== Rhodotorula toruloides RHTO_00280, Imidazole glycerol phosphate synthase hisHF ==

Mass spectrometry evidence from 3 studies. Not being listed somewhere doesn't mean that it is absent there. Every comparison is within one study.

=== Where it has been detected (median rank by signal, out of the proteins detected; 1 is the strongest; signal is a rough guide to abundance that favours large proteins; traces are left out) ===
  cultured cells | rank 830 of 2800 (3 studies, 250 to 830)

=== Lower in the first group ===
  xylose vs glucose as sole carbon source, in Rhodotorula toruloides CBS 14 cells grown in batch bioreactor cultures under nitrogen limitation: 1.7x (n=3)
  120 h stationary phase vs 48 h exponential phase, in Rhodotorula toruloides cells grown on xylose in batch bioreactors: 2.2x (n=3)
  168 h late stationary phase vs 48 h exponential phase, in Rhodotorula toruloides cells grown on xylose in batch bioreactors: 2.6x (n=3)